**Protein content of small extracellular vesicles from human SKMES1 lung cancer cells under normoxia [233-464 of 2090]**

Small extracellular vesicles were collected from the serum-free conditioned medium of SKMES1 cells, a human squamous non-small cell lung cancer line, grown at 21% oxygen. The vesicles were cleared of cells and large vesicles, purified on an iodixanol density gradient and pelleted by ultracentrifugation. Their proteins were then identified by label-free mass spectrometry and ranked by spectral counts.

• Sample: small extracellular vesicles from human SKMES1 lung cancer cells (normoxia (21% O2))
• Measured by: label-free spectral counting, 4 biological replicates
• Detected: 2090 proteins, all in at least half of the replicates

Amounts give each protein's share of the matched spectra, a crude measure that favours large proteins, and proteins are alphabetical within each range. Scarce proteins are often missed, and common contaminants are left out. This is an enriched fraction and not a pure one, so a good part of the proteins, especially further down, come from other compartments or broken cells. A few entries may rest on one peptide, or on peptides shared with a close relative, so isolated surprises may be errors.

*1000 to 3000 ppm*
• ACTR3 — usual location: cytoplasm and cytoskeleton
• CD276 — usual location: membrane
• CD55 — usual location: cell membrane and secreted
• CTSD — usual location: lysosome and melanosome
• KIF23 — usual location: nucleus and cytoplasm
• MACROH2A1 — usual location: nucleus and chromosome
• PTPRK — usual location: cell junction and adherens junction
• RACGAP1 — usual location: nucleus and cytoplasm

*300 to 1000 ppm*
• ABCC1 — usual location: cell membrane and basolateral cell membrane
• ABCE1 — usual location: cytoplasm and mitochondrion
• ACTC1 — usual location: cytoplasm and cytoskeleton
• ACTG1 — usual location: cytoplasm and cytoskeleton
• ACTR2 — usual location: cytoplasm and cytoskeleton
• ADAM9 — usual location: cell membrane and secreted
• AHCY — usual location: cytoplasm and melanosome
• AKR1C1 — usual location: cytoplasm and cytosol
• ALDH3B1 — usual location: cell membrane
• ANXA3
• AP2B1 — usual location: cell membrane and membrane
• AP2M1 — usual location: cell membrane and membrane
• ARPC1B — usual location: cytoplasm and cytoskeleton
• ATP1B1 — usual location: cell membrane and apical cell membrane
• ATP5F1B — usual location: mitochondrion
• ATP6V1A — usual location: cytoplasm and cytosol
• AXL — usual location: cell membrane
• BAIAP2 — usual location: cytoplasm and membrane
• BANF1 — usual location: nucleus and chromosome
• BASP1 — usual location: cell membrane and cell projection
• BROX — usual location: nucleus
• BUB3 — usual location: nucleus and chromosome
• CALM3
• CAP1 — usual location: cell membrane
• CAPN5
• CAPZB — usual location: cytoplasm and cytoskeleton
• CD46 — usual location: cytoplasmic vesicle and secretory vesicle
• CD82 — usual location: cell membrane and cytoplasmic vesicle
• CD9 — usual location: cell membrane and membrane
• CDC42 — usual location: cell membrane and cytoplasm
• CEP55 — usual location: cytoplasm and cytoskeleton
• CFL1 — usual location: nucleus and cytoplasm
• CLIC1 — usual location: nucleus and cytoplasm
• COL12A1 — usual location: secreted and extracellular space
• COL18A1 — usual location: secreted and extracellular space
• COPB1 — usual location: cytoplasm and Golgi
• CORO1C — usual location: cell membrane and cell projection
• CPD — usual location: cell membrane
• CPNE1 — usual location: nucleus and cytoplasm
• CPNE2 — usual location: cytoplasm and nucleus
• CPNE3 — usual location: nucleus and cytoplasm
• CS — usual location: mitochondrion
• CSE1L — usual location: cytoplasm and nucleus
• CTPS1 — usual location: cytoplasm and cytosol
• CXADR — usual location: cell membrane and basolateral cell membrane
• DDX21 — usual location: nucleus and nucleolus
• DHX15 — usual location: nucleus and nucleolus
• DLG1 — usual location: cell membrane and basolateral cell membrane
• DNAJA2 — usual location: membrane
• DNAJC13 — usual location: early endosome and early endosome membrane
• DSG2 — usual location: cell membrane and cell junction
• DYSF — usual location: cell membrane and sarcolemma
• ECPAS — usual location: endoplasmic reticulum and endosome
• EEF1A2 — usual location: endoplasmic reticulum
• EEF1G
• EFTUD2 — usual location: nucleus
• EHD4 — usual location: early endosome membrane and recycling endosome membrane
• EIF3C — usual location: cytoplasm
• EIF3D — usual location: cytoplasm
• EIF3E — usual location: cytoplasm and nucleus
• EIF3F — usual location: cytoplasm
• EIF3I — usual location: cytoplasm
• EIF3L — usual location: cytoplasm
• EIF4A1 — usual location: cytoplasm and perinuclear region
• EPB41L2 — usual location: cytoplasm and cytoskeleton
• ERBIN — usual location: cell junction and hemidesmosome
• FERMT2 — usual location: cytoplasm and cell cortex
• FLII — usual location: nucleus and cytoplasm
• FLNB — usual location: cytoplasm and cell cortex
• FSCN1 — usual location: cytoplasm and cytosol
• FTH1 — usual location: cytoplasm and lysosome
• FTL — usual location: cytoplasmic vesicle and autophagosome
• GALNT2 — usual location: Golgi and secreted
• GARS1 — usual location: cytoplasm and cell projection
• GDI2 — usual location: cytoplasm and membrane
• GJA1 — usual location: cell membrane and cell junction
• GLUD1 — usual location: mitochondrion and endoplasmic reticulum
• GNA13 — usual location: cell membrane and melanosome
• GNB2 — usual location: cytoplasm and perinuclear region
• H1-5 — usual location: nucleus and chromosome
• H2AC18 — usual location: nucleus and chromosome
• H3-3A — usual location: nucleus and chromosome
• HGS — usual location: cytoplasm and early endosome membrane
• HNRNPA2B1 — usual location: nucleus and nucleoplasm
• HNRNPA3 — usual location: nucleus
• HNRNPC — usual location: nucleus
• HP1BP3 — usual location: nucleus and chromosome
• HSPA4 — usual location: cytoplasm
• HSPA9 — usual location: mitochondrion and nucleus
• HSPB1 — usual location: cytoplasm and nucleus
• HTRA1 — usual location: cell membrane and secreted
• IGSF8 — usual location: cell membrane
• ILF3 — usual location: nucleus and nucleolus
• ILK — usual location: cell junction and focal adhesion
• IMPDH2 — usual location: cytoplasm and nucleus
• IPO5 — usual location: cytoplasm and nucleus
• IPO7 — usual location: cytoplasm and nucleus
• ITCH — usual location: cell membrane and cytoplasm
• ITGB5 — usual location: cell membrane
• JAK1 — usual location: endomembrane system
• JUP — usual location: cell junction and adherens junction
• KIF5B — usual location: cytoplasm and cytoskeleton
• KIRREL1 — usual location: cell membrane
• LAMTOR1 — usual location: lysosome and late endosome membrane
• LAP3 — usual location: cytoplasm
• LDHB — usual location: cytoplasm and mitochondrion
• LNPEP — usual location: cell membrane and secreted
• LTBP1 — usual location: secreted and extracellular space
• LYN — usual location: cell membrane and nucleus
• MAP4K4 — usual location: cytoplasm
• MARCKS — usual location: cell membrane and cytoplasm
• MARS1 — usual location: cytoplasm and cytosol
• MCAM — usual location: membrane
• MCM7 — usual location: nucleus and chromosome
• MET — usual location: membrane and secreted
• MMP14 — usual location: cell membrane and melanosome
• MVP — usual location: cytoplasm and nucleus
• MYL6
• NAA15 — usual location: cytoplasm and nucleus
• NAMPT — usual location: nucleus and cytoplasm
• NCSTN — usual location: membrane and cytoplasmic vesicle membrane
• NONO — usual location: nucleus and nucleolus
• NOP56 — usual location: nucleus and nucleolus
• NOTCH2 — usual location: cell membrane and nucleus
• NPM1 — usual location: nucleus and nucleolus
• NRP2 — usual location: membrane and secreted
• NUMA1 — usual location: nucleus and nucleoplasm
• OLA1 — usual location: cytoplasm and nucleus
• PABPC1 — usual location: cytoplasm and stress granule
• PACSIN3 — usual location: cytoplasm and cell membrane
• PALS2 — usual location: membrane
• PGAM1
• PGD — usual location: cytoplasm
• PLOD1 — usual location: rough endoplasmic reticulum membrane
• PPP2R1A — usual location: cytoplasm and nucleus
• PRDX1 — usual location: cytoplasm and melanosome
• PRDX6 — usual location: cytoplasm and lysosome
• PRMT5 — usual location: cytoplasm and nucleus
• PRSS23 — usual location: secreted
• PSMB8 — usual location: cytoplasm and nucleus
• PSMD14
• PSMD7
• PSMD8
• PTPRF — usual location: membrane
• PTPRJ — usual location: cell membrane and cell projection
• PYGB
• RAB14 — usual location: recycling endosome and early endosome membrane
• RAB6A — usual location: Golgi and cytoplasmic vesicle
• RAN — usual location: nucleus and cytoplasm
• RARS1 — usual location: cytoplasm and cytosol
• RPA1 — usual location: nucleus and pml body
• RPL10 — usual location: cytoplasm
• RPL10A — usual location: cytoplasm
• RPL21 — usual location: cytoplasm and cytosol
• RPL3 — usual location: nucleus and nucleolus
• RPL5 — usual location: cytoplasm and nucleus
• RPL7A — usual location: cytoplasm
• RPS15 — usual location: cytoplasm
• RPS16 — usual location: cytoplasm and nucleus
• RPS17 — usual location: cytoplasm and nucleus
• RPS18 — usual location: cytoplasm
• RPS4X — usual location: cytoplasm and nucleus
• RPS5 — usual location: cytoplasm and nucleus
• RPS6 — usual location: cytoplasm and nucleus
• RPS8 — usual location: cytoplasm and membrane
• RPSA — usual location: cell membrane and cytoplasm
• RRAS2 — usual location: cell membrane and Golgi
• RTCB — usual location: nucleus and cytoplasm
• RTN4 — usual location: endoplasmic reticulum and cell membrane
• S100A11 — usual location: cytoplasm and nucleus
• SCAMP3 — usual location: membrane
• SCARB2 — usual location: lysosome
• SDF4 — usual location: Golgi and cytoplasm
• SEC31A — usual location: cytoplasm and cytoplasmic vesicle
• SEPTIN2 — usual location: cytoplasm and cytoskeleton
• SEPTIN7 — usual location: cytoplasm and chromosome
• SEPTIN9 — usual location: cytoplasm and cytoskeleton
• SERINC3 — usual location: cell membrane and Golgi
• SFPQ — usual location: nucleus and cytoplasm
• SH3GL1 — usual location: cytoplasm and early endosome membrane
• SHMT2 — usual location: mitochondrion and cytoplasm
• SLC16A1 — usual location: cell membrane and basolateral cell membrane
• SLC16A3 — usual location: cell membrane and basolateral cell membrane
• SLC29A1 — usual location: basolateral cell membrane and apical cell membrane
• SLC2A1 — usual location: cell membrane and melanosome
• SLC44A1 — usual location: cell membrane and mitochondrion
• SLC4A7 — usual location: basolateral cell membrane and apical cell membrane
• SLC7A11 — usual location: cell membrane and cell projection
• SNTB2 — usual location: membrane and cytoplasmic vesicle
• SNX9 — usual location: cytoplasmic vesicle membrane and cell membrane
• SQSTM1 — usual location: cytoplasmic vesicle and autophagosome
• SRI — usual location: cytoplasm and sarcoplasmic reticulum membrane
• STRAP — usual location: cytoplasm and nucleus
• STX4 — usual location: cell membrane and cell projection
• STXBP2
• TAGLN2
• TARS1 — usual location: cytoplasm
• TBCD — usual location: cell junction and tight junction
• TJP1 — usual location: cell membrane and cell junction
• TMEM106B — usual location: late endosome membrane and lysosome
• TNPO1 — usual location: cytoplasm and nucleus
• TNS3 — usual location: cell junction and focal adhesion
• TOLLIP — usual location: cytoplasm and endosome
• TOM1L1 — usual location: Golgi and endosome membrane
• TOP1 — usual location: nucleus and nucleolus
• TPBG — usual location: cell membrane
• TPI1 — usual location: cytoplasm
• TPM3 — usual location: cytoplasm and cytoskeleton
• TSPAN7 — usual location: membrane
• TUBB — usual location: cytoplasm and cytoskeleton
• TUBB6 — usual location: cytoplasm and cytoskeleton
• UGP2 — usual location: cytoplasm
• VAMP7 — usual location: cytoplasmic vesicle and secretory vesicle membrane
• VAT1 — usual location: cytoplasm and mitochondrion
• VPS28 — usual location: cell membrane and late endosome membrane
• VPS4B — usual location: late endosome membrane
• WDR1 — usual location: cytoplasm and cytoskeleton
• XPO1 — usual location: cytoplasm and nucleus
• YBX1 — usual location: cytoplasm and nucleus
• YES1 — usual location: cell membrane and cytoplasm
• YWHAB — usual location: cytoplasm and melanosome
• YWHAQ — usual location: cytoplasm
• YWHAZ — usual location: cytoplasm and melanosome
• ZC3HAV1 — usual location: cytoplasm and nucleus